Title: Serine hydroxymethyltransferase (CAMPLR22A2D_LOCUS4912), Triticum aestivum

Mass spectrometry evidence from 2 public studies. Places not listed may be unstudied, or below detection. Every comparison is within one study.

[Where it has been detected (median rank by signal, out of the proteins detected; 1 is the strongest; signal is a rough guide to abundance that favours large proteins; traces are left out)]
root; rank 52 of 6100 (1 study)
wheat flour; rank 620 of 1900 (1 study)
sourdough (microbial community with Triticum aestivum); rank 1500 of 2500 (1 study)